== Antibody-guided APEX2 proximity labelling of ALS-mutant profilin 1 G118V in methanol-fixed human HEK293T cells ==

Profilin 1 binds actin monomers, and the ALS-linked G118V mutation destabilises it and makes it aggregate. Human HEK293T cells expressed PFN1 G118V with or without a SunTag epitope. They were then methanol-fixed and labelled in trans with an anti-SunTag antibody–APEX2 fusion, and proteins biotinylated near the tagged profilin were captured with streptavidin for mass spectrometry.

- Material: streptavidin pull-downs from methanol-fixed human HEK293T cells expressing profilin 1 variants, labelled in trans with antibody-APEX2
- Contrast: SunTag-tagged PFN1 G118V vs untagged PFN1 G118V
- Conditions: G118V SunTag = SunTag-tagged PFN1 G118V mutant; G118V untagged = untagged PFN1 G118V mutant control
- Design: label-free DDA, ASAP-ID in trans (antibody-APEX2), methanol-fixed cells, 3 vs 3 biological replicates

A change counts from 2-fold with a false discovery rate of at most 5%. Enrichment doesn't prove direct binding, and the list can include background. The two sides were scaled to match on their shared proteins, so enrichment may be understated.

Of 1144 proteins tested, 44 were enriched.

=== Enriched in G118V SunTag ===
- FAF1, FAS-associated factor 1: 57-fold, 3/3 agree
- DNAJC7, DnaJ homolog subfamily C member 7: 32-fold, 3/3 agree
- RBM4/RBM4B, RNA-binding protein 4: 21-fold, 3/3 agree
- COPB2, Coatomer subunit beta': 12-fold, 3/3 agree
- PFN1, Profilin-1: 8.4-fold, 3/3 agree
- PLAA, Phospholipase A-2-activating protein: 7.9-fold, 3/3 agree
- MTR, Methionine synthase: 7.1-fold, 3/3 agree
- NEFM, Neurofilament medium polypeptide: 7-fold, 3/3 agree
- HSPA1A/HSPA1B, Heat shock 70 kDa protein 1A: 7-fold, 3/3 agree
- HSPA8, Heat shock cognate 71 kDa protein: 4.8-fold, 3/3 agree
- PSMA4, Proteasome subunit alpha type-4: 4.8-fold, 3/3 agree
- CALR, Calreticulin: 4.7-fold, 3/3 agree
- NUP133, Nuclear pore complex protein Nup133: 4.7-fold, 3/3 agree
- SUMO1/SUMO1P1, Small ubiquitin-related modifier 1: 4.4-fold, 3/3 agree
- RACK1, Small ribosomal subunit protein RACK1: 4.2-fold, 3/3 agree
- SEC23IP, SEC23-interacting protein: 3.9-fold, 3/3 agree
- SMC1A, Structural maintenance of chromosomes protein 1A: 3.9-fold, 3/3 agree
- RBM14, RNA-binding protein 14: 3.6-fold, 3/3 agree
- POLR2A, DNA-directed RNA polymerase II subunit RPB1: 3.6-fold, 3/3 agree
- UBC, Polyubiquitin-C: 3.4-fold, 3/3 agree
- HNRNPF, Heterogeneous nuclear ribonucleoprotein F: 3.3-fold, 3/3 agree
- UBAP2L, Ubiquitin-associated protein 2-like: 3.1-fold, 3/3 agree
- DCTN2, Dynactin subunit 2: 3.1-fold, 3/3 agree
- NONO, Non-POU domain-containing octamer-binding protein: 3-fold, 3/3 agree
- COPE, Coatomer subunit epsilon: 2.9-fold, 3/3 agree
- NUP88, Nuclear pore complex protein Nup88: 2.9-fold, 3/3 agree
- STAT1, Signal transducer and activator of transcription 1-alpha/beta: 2.8-fold, 3/3 agree
- PSMC6, 26S proteasome regulatory subunit 10B: 2.7-fold, 3/3 agree
- POLE, DNA polymerase epsilon catalytic subunit A: 2.6-fold, 3/3 agree
- ST13/ST13P4/ST13P5, Hsc70-interacting protein: 2.6-fold, 3/3 agree
- PSMC4, 26S proteasome regulatory subunit 6B: 2.5-fold, 3/3 agree
- HNRNPH1, Heterogeneous nuclear ribonucleoprotein H: 2.5-fold, 3/3 agree
- TOMM70, Mitochondrial import receptor subunit TOM70: 2.4-fold, 3/3 agree
- ERP44, Endoplasmic reticulum resident protein 44: 2.3-fold, 3/3 agree
- CNN3, Calponin-3: 2.2-fold, 3/3 agree

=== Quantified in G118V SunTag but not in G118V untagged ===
- HSPA6, Heat shock 70 kDa protein 6: 3/3 replicates
- HNRNPH2, Heterogeneous nuclear ribonucleoprotein H2: 3/3 replicates
- HNRNPH3, Heterogeneous nuclear ribonucleoprotein H3: 3/3 replicates
- TNPO2, Transportin-2: 3/3 replicates
- WAPL, Wings apart-like protein homolog: 3/3 replicates
- PEF1, Peflin: 3/3 replicates
- SQSTM1, Sequestosome-1: 3/3 replicates
- TLE3/TLE4, Transducin-like enhancer protein 3: 3/3 replicates
- IRAK1, Interleukin-1 receptor-associated kinase 1: 3/3 replicates

The strongest enrichment is of FAF1, a cofactor of the p97/VCP segregase. It is joined by another p97 cofactor, PLAA, along with the co-chaperone DNAJC7, HSP70 family members, ubiquitin, proteasome subunits and p62 (SQSTM1), pointing to ubiquitin-dependent handling of misfolded protein. Many nuclear proteins are also enriched, including hnRNPs, NONO, RBM14, RNA polymerase II, SMC1A and nuclear pore proteins.